Title: Whole-cell proteome of G1-arrested nhp6a nhp6b double deletion Saccharomyces cerevisiae after Zeocin versus untreated

Budding yeast lacking both NHP6A and NHP6B, two small HMG-box proteins that bend DNA and help assemble chromatin-associated complexes, were arrested in G1 with alpha-factor. The cells were then either exposed to the DNA-breaking drug Zeocin or left untreated, and whole-cell extracts were quantified with isobaric tags.

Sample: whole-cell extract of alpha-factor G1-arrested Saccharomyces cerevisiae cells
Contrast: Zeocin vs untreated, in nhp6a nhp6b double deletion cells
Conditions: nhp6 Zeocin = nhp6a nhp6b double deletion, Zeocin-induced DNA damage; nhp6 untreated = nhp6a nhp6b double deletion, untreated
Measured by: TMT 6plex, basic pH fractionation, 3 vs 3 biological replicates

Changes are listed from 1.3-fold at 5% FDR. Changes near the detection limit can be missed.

Of 3342 proteins compared, 7 were higher and 17 lower in “nhp6 Zeocin” than in “nhp6 untreated”.

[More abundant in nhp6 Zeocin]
gene	protein_name	fold_change
CUP1-2	Copper metallothionein 1-2	2.4x
CHS2	Chitin synthase 2	1.6x
RNR2	Ribonucleoside-diphosphate reductase small chain 1	1.4x
GRX6	Monothiol glutaredoxin-6	1.4x
RNR4	Ribonucleoside-diphosphate reductase small chain 2	1.4x
SOD2	Superoxide dismutase [Mn], mitochondrial	1.3x
NCE103	Carbonic anhydrase	1.3x

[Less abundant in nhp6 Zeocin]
gene	description	fold_change
SML1	Ribonucleotide reductase inhibitor protein SML1	2.8x
BTN2	Protein BTN2	2.4x
HBT1	Protein HBT1	1.8x
TMA10	Translation machinery-associated protein 10	1.8x
PST1	Cell wall mannoprotein PST1	1.6x
RTC3	Restriction of telomere capping protein 3	1.6x
PRM4	Pheromone-regulated membrane protein 4	1.6x
NQM1	Transaldolase NQM1	1.5x
PRM3	Pheromone-regulated membrane protein 3	1.5x
TAF13	Transcription initiation factor TFIID subunit 13	1.5x
RRP14	Ribosomal RNA-processing protein 14	1.4x
SLX9	Ribosome biogenesis protein SLX9	1.4x
RPS0B	Small ribosomal subunit protein uS2B	1.4x
CIK1	Spindle pole body-associated protein CIK1	1.4x
FUS1	Nuclear fusion protein FUS1	1.4x
SSA4	Heat shock protein SSA4	1.3x
INP52	Polyphosphatidylinositol phosphatase INP52	1.3x

Few proteins change. Those that do mirror the DNA damage checkpoint: SML1 drops about 2.8-fold while RNR2 and RNR4 rise. The copper metallothionein CUP1-2 and the mitochondrial superoxide dismutase SOD2 are also higher.